Ibf2, Insulator binding factor 2 in Drosophila melanogaster

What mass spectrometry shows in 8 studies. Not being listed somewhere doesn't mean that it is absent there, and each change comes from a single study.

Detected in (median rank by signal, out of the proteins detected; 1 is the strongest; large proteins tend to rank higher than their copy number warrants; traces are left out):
- prepupa | #4200 of 6900 (1 study)

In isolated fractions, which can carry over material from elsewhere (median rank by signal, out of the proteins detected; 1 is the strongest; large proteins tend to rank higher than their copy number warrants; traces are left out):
- embryo, nuclear matrix | #120 of 1300 (1 study)
- embryo, nucleus | #730 of 3600 (1 study)
- L2-4 cells, final pellet | #810 of 3300 (1 study)
- Kc167 cells, nucleus | #840 of 3600 (1 study)

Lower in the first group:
- dissected guts of adult male Drosophila melanogaster; P. entomophila infection (16 h) vs uninfected: 2.1x (n=5)
- dissected guts of adult female Drosophila melanogaster; P. entomophila infection (16 h) vs uninfected: 3.7x (n=5)

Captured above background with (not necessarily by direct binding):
- DNA pull-downs of in vitro assembled chromatin from Drosophila melanogaster embryo extract incubated with adult head nuclear extract; meta-loop anchor L34_A39 DNA vs control DNA pull-down: 3.1x (n=3)
- DNA pull-downs of in vitro assembled chromatin from Drosophila melanogaster embryo extract incubated with adult head nuclear extract; meta-loop anchor L24_A28 DNA vs control DNA pull-down: 11x (n=3)
- DNA pull-downs of in vitro assembled chromatin from Drosophila melanogaster embryo extract incubated with adult head nuclear extract; meta-loop anchor L24_A32 DNA vs control DNA pull-down: 7.3x (n=3)
- nuclear extracts of Drosophila S2 cells; hangover-GFP anti-GFP IP vs untagged control anti-GFP IP: 3.8x (n=3)